## EML3 (Echinoderm microtubule-associated protein-like 3), Homo sapiens [Q32P44] (entries 1 to 278 of 556)

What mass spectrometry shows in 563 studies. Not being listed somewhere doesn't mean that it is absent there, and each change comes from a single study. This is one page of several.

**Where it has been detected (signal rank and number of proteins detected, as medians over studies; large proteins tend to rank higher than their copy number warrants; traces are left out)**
• head and neck squamous cell carcinoma tumor [#630 of 9200 (1 study)]
• pleura [#700 of 5500 (1 study)]
• CD4+CCR6+ T cells [#870 of 5000 (1 study)]
• naive T cells [#970 of 5400 (1 study)]
• memory T cells [#1000 of 5500 (1 study)]
• synovial membrane [#1300 of 7000 (1 study)]
• peripheral blood mononuclear cells [#1200 of 6100 (4 studies, 1100 to 2500)]
• lentoid bodies [#1500 of 8700 (1 study)]
• foreskin fibroblasts [#1400 of 7200 (1 study)]
• cartilage chondrocytes [#910 of 3100 (1 study)]
• B cells [#1200 of 4900 (2 studies, 640 to 1700)]
• exocrine pancreas parenchyma [#1300 of 5900 (1 study)]
• blood platelets [#1100 of 3700 (2 studies, 930 to 1200)]
• TEX cells [#1500 of 6800 (1 study)]
• CD34+ hematopoietic stem/progenitor cells [#1500 of 7000 (1 study)]
• regulatory T cells [#1000 of 3100 (1 study)]
• conventional CD4+ T cells [#1000 of 3000 (1 study)]
• D283 Med cells [#1900 of 9600 (1 study)]
• CD3+ T cells [#1100 of 3100 (1 study)]
• articular chondrocytes [#1700 of 7200 (1 study)]
• induced regulatory T cells [#1200 of 3500 (1 study)]
• ARPE-19 cells [#1900 of 8300 (1 study)]
• skin-derived mast cells [#1300 of 4100 (1 study)]
• OV81.2 cells [#1800 of 7200 (1 study)]
• placenta barrier model [#1800 of 7000 (1 study)]
• mesenchymal stem cells [#1800 of 6900 (2 studies, 1300 to 2300)]
• ME-1 cells [#1700 of 5800 (1 study)]
• skull bone marrow [#1500 of 4300 (1 study)]
• liver sinusoidal endothelial cells [#1900 of 6800 (1 study)]
• bone marrow plasma cells [#1500 of 4400 (2 studies, 1400 to 1600)]
• SKM-1 cells [#1800 of 6000 (1 study)]
• chronic lymphocytic leukemia cells [#1400 of 3800 (3 studies, 980 to 2000)]
• pancreatic tumor [#2200 of 8200 (2 studies, 2000 to 2300)]
• UM-UC-3 cells [#1700 of 5200 (1 study)]
• MCF7 and T47D cells [#2100 of 7400 (1 study)]
• synovial fibroblasts [#1900 of 6000 (1 study)]
• cultured adipocytes [#1900 of 6000 (1 study)]
• glomerulus [#1000 of 1900 (1 study)]
• cancer-associated fibroblasts [#2000 of 6700 (2 studies, 1500 to 2600)]
• NCI-H929 cells [#2300 of 8500 (1 study)]
• KBM-7 cells [#2200 of 7500 (1 study)]
• kidney tubular epithelial cells [#2400 of 9200 (1 study)]
• hTERT RPE-1 cells [#2200 of 7100 (3 studies, 1900 to 3300)]
• lung microvascular endothelial cells [#1800 of 4600 (1 study)]
• spleen [#1500 of 3200 (1 study)]
• retinal pigment epithelium [#2200 of 7100 (1 study)]
• mesangial cells [#2200 of 6800 (1 study)]
• CD4+ T cells [#2300 of 7700 (3 studies, 1100 to 4900)]
• breast tumor [#1800 of 4900 (3 studies, 1700 to 2600)]
• intermediate monocytes [#1700 of 4100 (1 study)]
• platelets [#1600 of 3500 (5 studies, 1400 to 1600)]
• pelvis [#2000 of 5400 (1 study)]
• tumor [#2100 of 6200 (1 study)]
• mobilized peripheral blood CD34+ cells [#2400 of 8300 (1 study)]
• pancreatic stroma [#2000 of 5300 (1 study)]
• pericytes [#2200 of 6500 (1 study)]
• HaCaT cells [#2500 of 8400 (3 studies, 2100 to 2900)]
• OPM-2 cells [#2500 of 8100 (1 study)]
• Burkitt lymphoma tumor [#1900 of 4900 (1 study)]
• dermal lymphatic endothelial cells [#1900 of 4600 (1 study)]
• JJN-3 cells [#2500 of 8400 (1 study)]
• KG-1a cells [#2100 of 6000 (1 study)]
• lung [#2100 of 5800 (5 studies, 1800 to 3500)]
• endothelial colony forming cells [#2500 of 8300 (1 study)]
• adipose tissue mast cells [#1500 of 3000 (1 study)]
• brain microvascular endothelial cells [#2000 of 4900 (5 studies, 1700 to 2900)]
• 1321N1 cells [#2900 of 11000 (1 study)]
• CD8+ T cells [#1400 of 2400 (2 studies)]
• lymphoma cell lines [#2700 of 9100 (1 study)]
• MD55A3 cells [#2500 of 7700 (1 study)]
• NCI-H1568 cells [#2400 of 7200 (1 study)]
• skull [#1800 of 4200 (2 studies, 1700 to 1900)]
• thoracic aorta [#2300 of 6800 (1 study)]
• pericytes (Homo sapiens with Severe acute respiratory syndrome coronavirus 2) [#2300 of 6500 (1 study)]
• RPMI-8226 cells [#2200 of 6200 (2 studies, 1700 to 2800)]
• melanoma [#2400 of 7300 (3 studies, 1200 to 3200)]
• iPSC-derived microglia [#2300 of 6500 (3 studies, 730 to 2500)]
• TT cells [#2600 of 8100 (1 study)]
• umbilical cord blood [#1300 of 2200 (1 study)]
• pericytes (Homo sapiens with Human immunodeficiency virus 1 with Severe acute respiratory syndrome coronavirus 2) [#2300 of 6500 (1 study)]
• Kasumi-1 cells [#2100 of 5000 (2 studies, 2000 to 2100)]
• midbrain organoids [#2300 of 6300 (1 study)]
• EOL-1 cells [#2200 of 5900 (1 study)]
• meninges [#1600 of 3100 (1 study)]
• OCI-AML5 cells [#2200 of 5900 (1 study)]
• vertebra [#2200 of 5700 (1 study)]
• NB1 cells [#2700 of 8300 (2 studies, 2600 to 2800)]
• UPMM2 cells [#1600 of 3000 (1 study)]
• BT-549 cells [#2500 of 7200 (2 studies, 2200 to 2800)]
• HaCaT cells (Homo sapiens with Human alphaherpesvirus 1) [#2400 of 6600 (1 study)]
• OCI-AML3 cells [#2300 of 6000 (1 study)]
• activated CD4+ T cells [#1700 of 3400 (1 study)]
• leukemic stem/progenitor cells [#2600 of 7800 (1 study)]
• iPSC-derived retinal pigment epithelium [#2600 of 7600 (1 study)]
• SET-2 cells [#2300 of 5900 (1 study)]
• skeletal muscle fibers [#1700 of 3200 (1 study)]
• OCI-AML2 cells [#2300 of 6100 (1 study)]
• QBI-293 cells [#2500 of 7000 (1 study)]
• skin mast cells [#1600 of 2900 (1 study)]
• Mono-Mac-6 cells [#2300 of 6000 (1 study)]
• osteoblasts [#2500 of 7100 (1 study)]
• LP-1 cells [#2700 of 8100 (1 study)]
• THP-1 macrophages (Homo sapiens with Vaccinia virus) [#2600 of 7200 (1 study)]
• adrenal gland [#2500 of 6900 (2 studies, 1900 to 3200)]
• monocyte-derived mature dendritic cells (Homo sapiens with Human alphaherpesvirus 2) [#1900 of 3900 (1 study)]
• Capan-2 cells [#2100 of 4900 (1 study)]
• trigeminal ganglion [#1500 of 2300 (1 study)]
• lung endothelial cells [#2800 of 8500 (1 study)]
• HFFF2 cells [#2500 of 6700 (1 study)]
• mature monocyte-derived dendritic cells (Homo sapiens with human herpesvirus 2) [#1900 of 3800 (1 study)]
• MM.1S cells [#2300 of 5600 (8 studies, middle half 2100 to 2500)]
• kidney tubules [#2200 of 5000 (1 study)]
• tumor pericytes [#2300 of 5600 (1 study)]
• choroid plexus organoids [#2400 of 6300 (1 study)]
• liver endothelial cells [#2800 of 8400 (1 study)]
• HFF-1 cells [#2600 of 7200 (2 studies, 2200 to 3100)]
• cardiac endothelial cells [#2800 of 8400 (1 study)]
• kidney endothelial cells [#2900 of 8500 (1 study)]
• bone marrow mesenchymal stromal cells [#2400 of 5800 (1 study)]
• olfactory mucosa [#1800 of 3300 (1 study)]
• fibroblasts [#2600 of 6800 (3 studies, 2300 to 4500)]
• HT-1080 cells [#2900 of 8500 (2 studies, 2600 to 3100)]
• HUVEC [#2700 of 7500 (4 studies, 2300 to 2900)]
• mammary xenograft tumor (Homo sapiens with Mus musculus) [#2800 of 8100 (1 study)]
• oral squamous cell carcinoma [#2100 of 4600 (1 study)]
• monocyte-derived mature dendritic cells [#2000 of 3900 (1 study)]
• soleus muscle [#2400 of 5800 (1 study)]
• fibroblasts (Homo sapiens with Murine respirovirus) [#2700 of 7300 (1 study)]
• OCI-Ly1 cells [#2800 of 7900 (1 study)]
• K562 cells [#2600 of 6900 (17 studies, middle half 2300 to 3300)]
• mature monocyte-derived dendritic cells (Homo sapiens with human herpesvirus 1) [#1900 of 3800 (1 study)]
• tonsil [#2200 of 5000 (1 study)]
• subcutaneous adipose tissue [#2200 of 4800 (2 studies, 1600 to 2800)]
• MV4-11 cells [#2600 of 6700 (5 studies, 2000 to 3200)]
• Ramos cells [#2600 of 6700 (2 studies, 1800 to 3500)]
• embryoid bodies [#2700 of 7200 (1 study)]
• BJ-5ta cells [#2600 of 6400 (1 study)]
• blood outgrowth endothelial cells [#2900 of 8300 (1 study)]
• AsPC-1 cells [#2400 of 5300 (2 studies, 2200 to 2600)]
• HT-29 cells [#3000 of 8300 (4 studies, 2200 to 4200)]
• OV231 cells [#2800 of 7200 (1 study)]
• MEG-01 cells [#2800 of 7300 (2 studies, 2300 to 3200)]
• KG-1 cells [#2500 of 6000 (1 study)]
• endothelial cells [#2200 of 4300 (1 study)]
• bone marrow mesenchymal stem cells [#2400 of 5500 (2 studies, 2300 to 2600)]
• aortic endothelial cells [#3100 of 8600 (1 study)]
• OE33 cells [#2200 of 4600 (2 studies, 1800 to 2600)]
• HFFF-TERT fibroblasts (Homo sapiens with Human betaherpesvirus 5) [#2800 of 7000 (2 studies, 2400 to 3200)]
• OVCAR-3 cells [#3100 of 8700 (2 studies, 3000 to 3200)]
• umbilical vein endothelial cells [#2500 of 5900 (3 studies, 2100 to 3700)]
• T24 cells [#2900 of 7700 (2 studies, 2300 to 3600)]
• cultured cancer cells [#3000 of 8300 (1 study)]
• MM6 cells [#2600 of 5900 (1 study)]
• T cells [#2100 of 4000 (5 studies, 990 to 2700)]
• thyroid gland [#2200 of 4100 (2 studies, 2100 to 2200)]
• colorectal adenoma [#2700 of 6300 (2 studies, 2200 to 3100)]
• KM12C cells [#2800 of 6800 (1 study)]
• NALM-6 cells [#3000 of 8100 (1 study)]
• dermal microvascular endothelial cells [#2800 of 6700 (2 studies, 1800 to 3700)]
• kidney tubulointerstitium [#2800 of 6800 (1 study)]
• HCT116 cells [#2700 of 6300 (19 studies, middle half 2400 to 3400)]
• MOLM-13 cells [#2600 of 5800 (3 studies, 2200 to 2600)]
• GAMG cells [#2800 of 7000 (2 studies, 2300 to 3400)]
• brain endothelial cells [#3200 of 8500 (1 study)]
• hippocampus [#2200 of 4100 (1 study)]
• MCF10A cells [#2900 of 7300 (4 studies, 2200 to 3300)]
• giant cell tumor of bone cells [#2900 of 7000 (1 study)]
• PL-21 cells [#2600 of 5700 (1 study)]
• RS4;11 cells [#2600 of 5800 (1 study)]
• skin fibroblasts [#2300 of 4400 (5 studies, 1700 to 4700)]
• PLB-985 cells [#2600 of 5900 (1 study)]
• CD8+ T cell clones [#1800 of 2800 (1 study)]
• NCI-H292 cells [#2700 of 6000 (1 study)]
• vertebra bone marrow [#2500 of 5400 (1 study)]
• SUM159PT cells [#2700 of 6000 (4 studies, 2200 to 3700)]
• hCMEC/D3 cells [#2600 of 5500 (2 studies, 1100 to 4100)]
• skeletal muscle myotubes [#2000 of 3400 (2 studies, 1700 to 2400)]
• RC-K8 cells [#3100 of 7800 (1 study)]
• RKO cells [#2900 of 7000 (5 studies, 1500 to 3800)]
• MDA-MB-468 cells [#2900 of 6700 (3 studies, 2200 to 3100)]
• SK-MEL-239 cells [#2400 of 4700 (1 study)]
• low-density neutrophils [#2000 of 3200 (1 study)]
• HL-60 cells [#2600 of 5500 (4 studies, 2000 to 3000)]
• pancreas [#2800 of 6300 (2 studies, 2000 to 3700)]
• AML cells [#2700 of 5800 (4 studies, 2500 to 3000)]
• coronary artery endothelial cells [#2500 of 4800 (2 studies, 2400 to 2600)]
• peripheral blood AML blasts [#2700 of 5500 (1 study)]
• LS1034 cells [#3200 of 7900 (1 study)]
• skin [#2500 of 4700 (3 studies, 2100 to 2700)]
• neutrophils [#2000 of 2900 (3 studies, 1700 to 2500)]
• organotypic epidermis [#3000 of 6700 (1 study)]
• PSN1 cells [#3500 of 8900 (1 study)]
• MCF-7 cells [#3000 of 6700 (16 studies, middle half 2600 to 3200)]
• U-937 cells [#2900 of 6100 (4 studies, 1800 to 3100)]
• LM2 cells [#3200 of 7400 (1 study)]
• SD-1 cells [#2800 of 5700 (1 study)]
• Calu-3 cells (Homo sapiens with Severe acute respiratory syndrome coronavirus 2) [#3200 of 7500 (2 studies, 2800 to 3600)]
• GSC456 glioblastoma stem cells [#3100 of 7000 (1 study)]
• iPSC-derived endothelial cells [#3000 of 6700 (1 study)]
• monocyte-derived mature dendritic cells (Homo sapiens with Human alphaherpesvirus 1) [#2300 of 3900 (1 study)]
• BxPC-3 cells [#2200 of 3400 (2 studies, 2100 to 2200)]
• H460 cells [#3000 of 6500 (1 study)]
• PEO1 cells [#2900 of 6300 (1 study)]
• osteosarcoma cells [#3100 of 7100 (1 study)]
• blood neutrophils [#2400 of 4000 (5 studies, 1500 to 2500)]
• TIG-3 cells [#3100 of 6700 (1 study)]
• esophagus [#2900 of 5900 (2 studies, 2600 to 3200)]
• renal proximal tubular epithelial cells (Homo sapiens with BK polyomavirus) [#3300 of 7500 (1 study)]
• HPAC cells [#3000 of 6100 (1 study)]
• H4 cells [#2700 of 5100 (1 study)]
• peripheral blood leukocytes [#2400 of 4100 (1 study)]
• monocyte-derived macrophages [#2900 of 5800 (3 studies, 2500 to 3100)]
• mature monocyte-derived dendritic cells [#2300 of 3800 (1 study)]
• BT-20 cells [#3400 of 8100 (1 study)]
• renal proximal tubular epithelial cells [#3300 of 7500 (1 study)]
• dermal fibroblasts [#2900 of 5700 (5 studies, 2700 to 3600)]
• cerebral organoids [#3200 of 6900 (2 studies, 2100 to 4300)]
• AML blasts [#2900 of 5800 (2 studies, 2200 to 3600)]
• A375 cells [#3000 of 6200 (10 studies, middle half 2600 to 3400)]
• pancreatic neuroendocrine neoplasm [#3200 of 7000 (1 study)]
• SW480 and SW620 cells [#2300 of 3700 (1 study)]
• valve interstitial cells [#3300 of 7600 (1 study)]
• kidney [#2800 of 5400 (2 studies, 2600 to 3100)]
• KM12 cells [#3200 of 6700 (1 study)]
• glioma stem cells [#3600 of 8500 (2 studies, 2500 to 4700)]
• brain [#2800 of 5100 (3 studies, 2300 to 3200)]
• THP-1 macrophages [#2900 of 5500 (6 studies, 2400 to 3700)]
• T47D cells [#3100 of 6400 (2 studies, 2800 to 3400)]
• breast [#3100 of 6600 (2 studies, 2900 to 3400)]
• diffuse intrinsic pontine glioma cells [#2400 of 3800 (1 study)]
• pelvis bone marrow [#2900 of 5500 (1 study)]
• LS174T cells [#3000 of 6000 (1 study)]
• UPMM3 cells [#2200 of 3200 (1 study)]
• HEL92.1.7 cells [#3000 of 5800 (1 study)]
• SaOS-2 cells [#3300 of 7000 (1 study)]
• temporal artery [#2500 of 4200 (1 study)]
• U2OS cells [#3400 of 7500 (8 studies, middle half 2700 to 4200)]
• KMS-34 cells [#2700 of 4700 (1 study)]
• granulosa cells [#2800 of 5200 (2 studies, 2600 to 3100)]
• HUVEC-CS cells [#3000 of 5900 (1 study)]
• PC-3 cells [#3400 of 7500 (4 studies, 3200 to 3600)]
• bronchoalveolar lavage fluid [#2700 of 4600 (1 study)]
• peripheral blood leukemia cells [#3000 of 5600 (3 studies, 2600 to 3100)]
• hepatic stellate cells [#3200 of 6400 (1 study)]
• HFFF-TERT fibroblasts (Homo sapiens with human cytomegalovirus) [#3100 of 5800 (1 study)]
• colon cancer cells [#3200 of 6100 (1 study)]
• liver [#2900 of 5200 (8 studies, middle half 2200 to 3400)]
• SW1990 cells [#3400 of 7000 (1 study)]
• jejunal mucosa [#3200 of 6400 (1 study)]
• U1 cells (Homo sapiens with Human immunodeficiency virus 1) [#3300 of 6400 (1 study)]
• dental pulp stem cells [#2700 of 4400 (1 study)]
• T2 cells [#2800 of 4700 (1 study)]
• OVCAR-8 cells [#3300 of 6600 (1 study)]
• SNU-C5 cells (Homo sapiens with Escherichia coli) [#3900 of 9100 (1 study)]
• 143B cells [#2700 of 4500 (1 study)]
• LS180 cells [#4200 of 11000 (1 study)]
• germinal vesicle oocytes [#3200 of 6000 (1 study)]
• U-87 MG cells [#3600 of 7900 (2 studies, 3100 to 4200)]
• microglia [#3500 of 7200 (1 study)]
• HFFF2 cells (Homo sapiens with Human betaherpesvirus 5) [#3400 of 6800 (1 study)]
• iPSC-derived astrocytes [#3400 of 6900 (3 studies, 3000 to 4400)]
• endometrium [#2600 of 4000 (1 study)]
• medulloblastoma tumor [#3700 of 8300 (1 study)]
• HPAF-II cells [#2900 of 4900 (1 study)]
• exocrine pancreas [#3400 of 6700 (1 study)]
• white matter [#3000 of 5200 (2 studies, 2400 to 3600)]
• SK-MEL-28 cells [#4300 of 11000 (1 study)]
• H441 cells [#3700 of 7700 (2 studies, 3600 to 3700)]
• craniopharyngioma [#3000 of 5300 (1 study)]
• SNU-C5 cells [#3700 of 8000 (1 study)]
• KM12SM cells [#3400 of 6700 (1 study)]
• glioblastoma cells [#3500 of 7200 (3 studies, 3200 to 4000)]
• liver metastasis [#3500 of 7000 (1 study)]
• cancer cell lines [#3500 of 6900 (2 studies, 3400 to 3600)]
• UT-7 cells [#3200 of 5900 (1 study)]
• kidney cortex [#3300 of 6200 (1 study)]
• ovarian carcinoma [#2800 of 4400 (1 study)]
• testis [#3200 of 5700 (1 study)]